SPAC3A11.11c (Uncharacterized oxidoreductase C3A11.11c) in Schizosaccharomyces pombe

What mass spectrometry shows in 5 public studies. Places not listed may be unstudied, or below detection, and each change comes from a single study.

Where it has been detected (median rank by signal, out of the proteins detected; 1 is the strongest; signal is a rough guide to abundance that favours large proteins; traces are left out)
- cultured cells | rank 1000 of 2400 (3 studies, 880 to 1800)

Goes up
- thiamine (4 h, slp1 repression) vs 0 h, in fission yeast p41-nmt1:slp1 cells grown in EMM: 1.8× (n=4)
- phosphate-free medium for 8 h vs before starvation, in Schizosaccharomyces pombe whole-cell lysates: 1.5×
- phosphate-free medium for 12 h vs before starvation, in Schizosaccharomyces pombe whole-cell lysates: 1.5×
- phosphate-free medium for 24 h vs before starvation, in Schizosaccharomyces pombe whole-cell lysates: 1.6×
- phosphate starvation for 12 h vs phosphate-replete medium, in culture medium of Schizosaccharomyces pombe cells grown in defined synthetic medium for 12 h: 5.7× (n=3)